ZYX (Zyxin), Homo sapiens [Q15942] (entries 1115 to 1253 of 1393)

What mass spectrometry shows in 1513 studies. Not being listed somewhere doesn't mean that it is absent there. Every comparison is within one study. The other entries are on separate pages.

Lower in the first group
- day 9 of differentiation vs day 0 iPSCs [human Ff-I01 iPSCs differentiated into hepatocyte-like cells in 2D culture]: 2.9x (n=3)
- day 11 of differentiation vs day 0 iPSCs [human Ff-I01 iPSCs differentiated into hepatocyte-like cells in 2D culture]: 3.8x (n=3)
- day 13 of differentiation vs day 0 iPSCs [human Ff-I01 iPSCs differentiated into hepatocyte-like cells in 2D culture]: 3.8x (n=3); this study has 2 more such comparisons
- imatinib vs untreated in K562 [human K562 chronic myeloid leukemia cells and their imatinib-resistant derivative ImR]: 1.4x (n=4)
- 50 µM forskolin (24 h) vs ethanol solvent control [human KGN granulosa tumor cells]: 1.5x (n=3)
- differentiation day 2 (48 h) vs proliferating myoblasts (day -1) [immortalized human KM155C25 skeletal muscle satellite cells]: 1.4x (n=3)
- differentiation day 3 (72 h) vs proliferating myoblasts (day -1) [immortalized human KM155C25 skeletal muscle satellite cells]: 1.6x (n=3)
- differentiation day 4 (96 h) vs proliferating myoblasts (day -1) [immortalized human KM155C25 skeletal muscle satellite cells]: 1.7x (n=3)
- LNCaP prostate cancer cells vs benign RWPE-1 cells, both in MEM [human LNCaP prostate cancer cells vs human RWPE-1 benign prostate epithelial cells]: 3.5x (n=3)
- lung tumor vs normal tumor-adjacent tissue [lung tissue of non-small cell lung cancer patients]: 1.6x (n=25)
- large cell neuroendocrine carcinoma vs adenocarcinoma [early-stage non-small cell lung cancer tumours]: 1.4x (n=10)
- stimulation (anti-CD3/CD28, IL-12, IL-18, 18 h) vs IL-2 only [IL-2 expanded human MAIT cells isolated from blood and cultured]: 1.6x (n=4)
- co-culture with neural progenitor cells vs spheroids alone [human MCF-7 breast cancer cells FACS-sorted from 3D spheroids]: 1.5x (n=4)
- STARD7 shRNA knockdown vs control shRNA [human MCF7 breast cancer cells]: 1.5x (n=3)
- 100 nM crenolanib vs DMSO control [extracellular vesicles secreted by human MOLM-14 acute myeloid leukemia cells]: 1.5x (n=3)
- ALKAL2 with lorlatinib vs ALKAL2 alone, 24 h [human NB1 neuroblastoma cells]: 1.8x (n=2)
- day 21 neural stem cells vs day 0 iPSCs [3D neural stem cell spheroids derived from human SBAD2 iPSCs by neural induction vs human SBAD2 induced pluripotent stem cells]: 2.7x (n=5)
- day 59 duct-like organoids vs day 13 pancreatic progenitors [pancreatic cells differentiated in vitro from human embryonic stem cell line HUES8]: 1.4x (n=3)
- olaparib plus abiraterone (24 h) vs untreated [patient-derived organoids from metastatic prostate cancer (line B110L)]: 1.6x (n=2)
- olaparib plus abiraterone vs olaparib alone (24 h) [patient-derived organoids from metastatic prostate cancer (line B110L)]: 1.6x (n=2)
- day 3 vs day 0 of neuronal induction, 3D culture [human ReNcell neural stem cells differentiated into neurons]: 1.8x (n=2)
- day 8 vs day 0 of neuronal induction, 3D culture [human ReNcell neural stem cells differentiated into neurons]: 2.1x (n=2)
- day 18 vs day 0 of neuronal induction, 3D culture [human ReNcell neural stem cells differentiated into neurons]: 3.2x (n=2)
- vemurafenib-resistant vs vemurafenib-sensitive parental cells [human RKO colon carcinoma cells]: 2x (n=7)
- 10 µM TBBPS vs DMSO (8 days) [in vitro differentiated human SGBS adipocytes]: 1.7x (n=4)
- differentiated vs undifferentiated, wild type [human SH-SY5Y neuroblastoma cells]: 3x (n=3)
- EPEC-1 TirAA infection (2 h) vs uninfected [human SNU-C5 colorectal cancer cells]: 1.4x (n=2)
- synovial sarcoma vs undifferentiated pleomorphic sarcoma [formalin-fixed paraffin-embedded soft tissue sarcoma tumours from patients]: 2.1x (n=8)
- SW620 vs SW480 cells [human SW620 colorectal adenocarcinoma cells vs human SW480 colorectal adenocarcinoma cells]: 1.4x (n=3)
- chronic vs acute stimulation at day 6 [in vitro stimulated primary human T cells]: 1.9x (n=3)
- 20 nm ammonium gold nanoparticles (15 µg/mL, 24 h) vs untreated [undifferentiated human THP-1 monocytic cells]: 1.7x (n=3)
- MVA infection (12 h) vs mock-infected (12 h) [PMA-differentiated human THP-1 macrophages]: 1.4x (n=2)
- MVA infection with cytosine arabinoside (12 h) vs mock-infected (12 h) [PMA-differentiated human THP-1 macrophages]: 1.4x (n=2)
- 2% DMSO vs N2B27 medium without DMSO [human naive pluripotent stem cells differentiated in 2D culture toward trophectoderm]: 2.4x
- 10 µM L41 (72 h) vs untreated [human U251 glioblastoma cells]: 1.7x (n=3)
- TBXT-inhibiting DARPin D4 vs control DARPin E3_5, both with non-targeting sgRNA [human UM-Chor1 chordoma cells expressing Cas9]: 1.6x (n=3)

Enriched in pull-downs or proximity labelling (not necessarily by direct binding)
- anti-PP4C vs IgG, control shRNA [immunoprecipitates from human 59M ovarian cancer cells]: quantified only in ctrl PP4C IP (n=3)
- nanoparticle set A enrichment vs no nanoparticles [human cerebrospinal fluid peptides in the flow-through of mixed-mode anion exchange glycopeptide enrichment]: 150x (n=2)
- nanoparticle set B enrichment vs no nanoparticles [human cerebrospinal fluid peptides in the flow-through of mixed-mode anion exchange glycopeptide enrichment]: 37x (n=2)
- IL-23alpha co-IP vs empty vector, both UV-irradiated [co-immunoprecipitates from transfected human cells]: 3.2x (n=3)
- TurboID-KCNK3 pull-down vs YFP or empty-vector control [streptavidin pull-downs of biotinylated proteins from human cells expressing TurboID constructs]: quantified only in TurboID-KCNK3 (n=4)
- biotin labeling vs no biotin, both after bafilomycin A1 pretreatment [streptavidin pull-downs from human cells expressing miniTurbo-OPTN-GFP]: 12x (n=4)
- PPAT antibody vs IgG control [PPAT co-immunoprecipitations from human MTHFD1 K56R cells vs IgG co-immunoprecipitations from human MTHFD1 K56R cells]: 3.9x (n=3)
- ATP5A pull-down vs mitochondrial-targeted control, empty vector, DMSO [streptavidin pull-downs of mitochondrial fractions from human cultured cells expressing TurboID (BF) fusions]: 2.2x (n=3)
- FLAG-TurboID-UPF1 vs FLAG-TurboID alone, in wild-type cells [streptavidin pull-downs of biotinylated proteins from human Flp-In T-REx 293 cells expressing FLAG-TurboID constructs]: quantified only in UPF1 WT (n=3)
- FLAG-TurboID-UPF1 vs FLAG-TurboID alone, in SMG7 knockout cells [streptavidin pull-downs of biotinylated proteins from human Flp-In T-REx 293 cells expressing FLAG-TurboID constructs]: quantified only in UPF1 SMG7 KO (n=3)
- TurboID-PARP7 pull-down vs parental cells without TurboID [streptavidin pull-downs of biotinylated proteins from human HAP1 cells]: quantified only in TurboID-PARP7 (n=3)
- TOM20-miniTurbo BioID vs CPT1A-miniTurbo BioID control [streptavidin pull-downs of biotinylated proteins from human HCT116 cells expressing endogenous miniTurbo fusions]: 2.2x (n=2)
- RPN11-tag pull-down vs untagged wild-type control, both crosslinked [streptavidin pull-downs from human HCT116 cells]: 2.6x (n=2)
- HA-miniTurboID-DPP9 pull-down vs DPP9 knockout cells without bait [streptavidin pull-downs of biotinylated proteins from human HEK293 DPP9 knockout Flp-In T-REx cells]: quantified only in mTB-DPP9 bait (n=3)
- 1 uM Rabazi probe vs 1 uM rabeprazole without azide [probe-labelling pull-downs from human HEK293 MSR cells]: 6x (n=3)
- 10 uM Rabazi probe vs 10 uM rabeprazole without azide [probe-labelling pull-downs from human HEK293 MSR cells]: 8.5x (n=3)
- APEX2-SEC13 vs APEX2 alone, in parental cells [human 293T cells expressing APEX2 alone or APEX2-tagged ER exit site components]: quantified only in PAR SEC13 (n=4)
- APEX2-SEC23B vs APEX2 alone, in parental cells [human 293T cells expressing APEX2 alone or APEX2-tagged ER exit site components]: quantified only in PAR SEC23B (n=4)
- APEX2-SEC12 vs APEX2 alone, in TECPR2 mutant cells [human 293T cells expressing APEX2 alone or APEX2-tagged ER exit site components]: quantified only in MUT SEC12 (n=4)
- APEX2-SEC13 vs APEX2 alone, in TECPR2 mutant cells [human 293T cells expressing APEX2 alone or APEX2-tagged ER exit site components]: quantified only in MUT SEC13 (n=4); this study has 5 more such comparisons
- APEX2-HspB2 with equimolar HspB3 vs APEX2-NLS control [streptavidin pull-downs of biotinylated proteins from human HEK293T cells]: 3.2x (n=2)
- wild-type TTP-APEX2 pull-down vs GFP-APEX2 control [streptavidin pull-downs of APEX2-labelled proteins from doxycycline-induced human HEK293T cells expressing APEX2 fusion constructs]: 2x (n=3)
- split TurboID tau repeat domain proximity labeling vs mock transfection [streptavidin pull-downs of biotinylated proteins from human HEK293T cells]: quantified only in split TurboID TauRD (n=6)
- BirA-alpha-catenin pull-down vs BirA empty vector [streptavidin pull-downs from human HLF hepatocellular carcinoma cells expressing doxycycline-induced BirA-tagged proteins]: 2.2x (n=3)
- Kv1.3-TurboID fusion pull-down vs non-TurboID control pull-down [streptavidin pull-downs of biotinylated proteins from human Jurkat T cells]: quantified only in Kv1.3-TurboID (n=3)
- UltraID-MALT1 wild type vs UltraID-P2A-MALT1 control [streptavidin pull-downs of biotin-labelled proteins from MALT1-knockout Jurkat cells reconstituted with UltraID constructs]: 5.3x (n=3)
- BirA-YAP pull-down vs BirA empty [streptavidin BioID pull-downs from human LX-2 hepatic stellate cells]: 2.1x (n=3)
- ERα BAR vs no-primary-antibody control [BAR pull-downs from human MCF7 cells]: 2.4x (n=3)
- DeltaPX-Tks5-BirA* pull-down vs BirA* alone pull-down [avidin pull-downs of biotinylated proteins from human MDA-MB-231 breast cancer cells stably expressing BirA* fusions, grown on gelatin with biotin]: 2.6x (n=2)
- APEX2-FLAG-cortactin vs APEX2-FLAG alone [streptavidin pull-downs of biotin-phenol labelled proteins from human MDA-MB-231 SRC Y530F cells expressing doxycycline-induced APEX2 fusions]: 2.5x (n=3)
- APEX2-FLAG-cortactin vs APEX2-FLAG alone, both with PP2 [streptavidin pull-downs of biotin-phenol labelled proteins from human MDA-MB-231 SRC Y530F cells expressing doxycycline-induced APEX2 fusions]: 2.2x (n=3)
- Menin-GFP pull-down vs control agarose beads, VTP-50469 treated cells [nuclear extract pull-downs from human MV4-11 cells expressing doxycycline-induced Menin-GFP]: 80x (n=3)
- BirA-KINDLIN3 vs wild type, both with biotin [streptavidin pull-downs from human NB4 promyelocytic leukemia cells differentiated with ATRA for 7 days]: 19x (n=3)
- BirA-KINDLIN3 vs wild type, both without added biotin [streptavidin pull-downs from human NB4 promyelocytic leukemia cells differentiated with ATRA for 7 days]: 2.9x (n=3)
- miniTurbo-mCherry-p62 proximity labelling vs mCherry-p62 without miniTurbo [streptavidin pull-downs of biotinylated proteins from human RPE1 cells stably expressing mCherry-p62]: 2.3x (n=4)
- APEX2-CCNF biotinylation with biotin-phenol vs without biotin-phenol [streptavidin pull-downs from human SH-SY5Y cells stably expressing myc-APEX2-CCNF]: quantified only in with biotin-phenol (n=3)
- GFP-VPS4a pull-down vs GFP control pull-down [anti-GFP pull-downs from human U2OS cells]: quantified only in VPS4a bait (n=3)
- FRS2-APEX2 pull-down vs FRS2-mNeonGreen no-APEX control, in serum-free medium [streptavidin pull-downs of biotin-phenol-labeled proteins from human UW228 medulloblastoma cells expressing FRS2 fusions]: 5.4x (n=3)

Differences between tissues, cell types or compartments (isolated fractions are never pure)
- embryonal carcinoma cells vs foreskin fibroblasts [Homo sapiens]: 2.2x lower (n=3)
- late vs early endosomes, infected without amphotericin B [Homo sapiens A549 cells]: 2.8x lower (n=3)
- primary adipocytes vs stromal vascular fraction [Homo sapiens]: 5.6x lower (n=7)
- anion exchange late peak vs protein extract [guanidine-HCl extracts of thoracic aortic aneurysm tissue from patients]: 3.9x lower (n=4)
- heparin cation exchange peak vs protein extract [guanidine-HCl extracts of thoracic aortic aneurysm tissue from patients]: 3.9x lower (n=4)
- blood outgrowth endothelial cells vs umbilical vein endothelial cells, both untreated [Homo sapiens]: 2.1x higher (n=3)
- immune-enriched vs tumor-enriched cellular neighborhood [archival FFPE triple-negative breast cancer tissue, laser-microdissected cellular neighborhoods]: 3.3x higher (n=4)
- CAF secretome vs colorectal cancer cell secretome [Homo sapiens culture medium]: 2x higher (n=9)
- cancer-associated fibroblasts vs cancer cell lines [Homo sapiens]: 5.1x higher (n=3)
- MAIT cells vs non-MAIT CD8+ T cells [FACS-sorted T cell populations from peripheral blood of healthy adult volunteers]: 1.6x lower (n=3)
- nucleus vs cytosol, resting cells [Homo sapiens CD4+ T cells]: 3x lower (n=3)
- membrane/organelle fraction vs cytosol, resting cells [Homo sapiens CD4+ T cells]: 2.9x lower (n=3)
- nucleus vs cytoplasm in mock-infected cells [Homo sapiens cultured cells]: 1.7x lower (n=4)
- cultured fibroblasts vs cultured keratinocytes [Homo sapiens]: 2.6x higher (n=5)
- embryonic stem cells vs foreskin fibroblasts [Homo sapiens]: 3.8x lower (n=3)
- epithelium overlying fibroblastic foci vs IPF alveoli [laser-capture microdissected formalin-fixed lung tissue from humans]: 1.7x lower (n=11)
- FOXJ1-positive vs FOXJ1-negative epithelium [laser-microdissected epithelial cells from human fallopian tube lesions and high-grade serous carcinoma]: 3.1x lower (n=25)
- fibroblasts vs iPSCs [Homo sapiens]: 2.7x higher (n=3)
- foreskin fibroblasts vs H9 embryonic stem cells [Homo sapiens]: 2.2x higher (n=3)
- foreskin fibroblasts vs HS980 embryonic stem cells [Homo sapiens]: 1.8x higher (n=3)
- nuclear vs cytoplasmic fraction, mock-infected [Homo sapiens foreskin fibroblasts]: 16x lower (n=3)
- tumor cell regions vs cancer-associated fibroblast regions [Homo sapiens]: 3.3x lower (n=3)
- red HAVOC partition vs bulk section [FFPE IDH-wild-type glioblastoma tissue sections]: 1.7x lower (n=3)
- HBMEC/ciB vs hCMEC/D3 plasma membrane [Homo sapiens plasma membrane]: 1.6x higher (n=3)
- nuclear fraction vs cytoplasmic fraction [Homo sapiens HEK293F cells]: 3.2x lower (n=4)
- hepatic stellate cells vs hepatocytes [Homo sapiens]: 23x higher (n=3)
- HepG2 cells vs PH5CH hepatocytes [Homo sapiens]: 3.6x lower (n=3)
- HLE cells vs PH5CH hepatocytes [Homo sapiens]: 1.5x lower (n=3)
- Huh-7 Lunet hepatoma cells vs HEK293 cells [Homo sapiens]: 2x higher (n=4)
- HUVECs vs iPSCs [Homo sapiens]: 17x higher (n=3)
- hiPS cells vs HEK293 cells, both carrying inducible KRAB-dCas9 [Homo sapiens]: 6.5x higher (n=3)
- neurites vs somata, wild-type ZNF804A [Homo sapiens iPSC-derived cortical neurons]: 2.2x higher (n=5)
- KURAMOCHI vs OVSAHO cells [Homo sapiens]: 3.1x higher (n=6)
- KURAMOCHI vs NIHOVCAR3 cells [Homo sapiens]: 6.7x higher (n=6)
- KURAMOCHI vs CAOV3 cells [Homo sapiens]: 3.3x higher (n=6)
- liver sinusoidal endothelial cells vs hepatocytes [Homo sapiens]: 11x higher (n=3)
- MoVes vs small EVs [extracellular vesicles from human MDA-MB-231 breast cancer cells]: 2.4x lower (n=3)
- monocytes vs CD8+ T cells [Homo sapiens]: 2.6x higher (n=4)
- nucleus vs whole cell input [human neural stem cells]: 3.2x lower (n=4)
- nucleus vs cytosol [human neural stem cells]: 4.9x lower (n=4)
- hSYN1::dTomato+ neurons vs SOX2::EGFP+ progenitors at day 40 [Homo sapiens]: 1.4x lower (n=3)
- hSYN1::dTomato+ neurons vs SOX2::EGFP+ progenitors at day 60 [Homo sapiens]: 1.4x lower (n=3)
- stroma vs tumor epithelium [Homo sapiens]: 4.3x higher (n=15)
- PC3 vs 22RV1 cells, both vehicle controls in full medium [Homo sapiens]: 6.6x higher (n=2)
- RKO cells vs iPSCs [Homo sapiens]: 2.3x higher (n=3)
- skull vs vertebra [Homo sapiens]: 1.7x lower (n=15)
- tumor cell compartment vs stroma compartment, primary tumor [Homo sapiens]: quantified only in Primary stroma (n=12)
- small membrane-bound remnants vs cell lysate [human SW480 colorectal cancer cells]: 1.8x lower (n=3)
- small membrane-bound remnants vs cell lysate [human SW620 colorectal cancer cells]: 1.6x lower (n=3)
- fibroblast-like synoviocytes vs mesenchymal stromal cells [Homo sapiens]: 3.2x lower (n=5)
- extruded nanovesicles vs whole cell lysate [Homo sapiens trophectoderm stem cells]: 5.6x lower (n=5)
- extracellular vesicles vs whole cell lysate [Homo sapiens trophectoderm stem cells]: 2.8x lower (n=6)

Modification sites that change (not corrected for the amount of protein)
- K24 acetylation (Q15942): HDAC3 knockout with catalytically inactive HDAC3 vs wild type [human HAP1 cells]: 1.5x higher (n=3)
- K24 acetylation (Q15942): KANSL2 knockout vs wild type [human JJN3 multiple myeloma cells]: 2x lower (n=4)
- K279 acetylation (Q15942): HDAC3 knockout with catalytically inactive HDAC3 vs wild type [human HAP1 cells]: 2x higher (n=3)
- K528 acetylation (Q15942): HDAC3 knockout with catalytically inactive HDAC3 vs wild type [human HAP1 cells]: 1.5x higher (n=3)
- S13 phosphorylation (Q15942): 10% serum (10 min) vs untreated [human cardiac myocytes (HCM) in culture]: 130x lower (n=4)
- S142 phosphorylation (Q15942): CRP-XL (10 µg/ml, 5 min) vs resting [washed blood platelets from healthy adult volunteers]: 1.3x higher (n=5)
- S142 phosphorylation (Q15942): differentiated adipocytes (solvent) vs preadipocytes [differentiated human SGBS adipocytes at day 12 vs human SGBS preadipocytes]: 5.9x lower (n=4)
- S143 phosphorylation (Q15942): 10% serum (10 min) vs untreated [human DLD-1 cells]: 2.8x higher (n=4)
- S143 phosphorylation (Q15942): osimertinib-resistant AZR3 vs sensitive parental, both treated with 50 nM osimertinib for 1 h [human H1975 lung adenocarcinoma cells]: 1.8x higher (n=3)
- S143 phosphorylation (Q15942): 500 nM HSND80 (24 h) vs DMSO [human MDA-MB-231 breast cancer cells]: 3x lower (n=4)
- S143 phosphorylation (Q15942): cisplatin for 24 h vs untreated, V5 control cells [human OVCAR5 ovarian cancer cells]: 2.3x lower (n=4)
- S143 phosphorylation (Q15942): cisplatin for 24 h vs untreated, V5-CT45 cells [human OVCAR5 ovarian cancer cells]: 3.5x lower (n=4)
- S143 phosphorylation (Q15942): GLP-1 (100 nM) vs buffer with 10 mM glucose [human pancreatic islets from an organ donor]: 3.1x lower (n=4)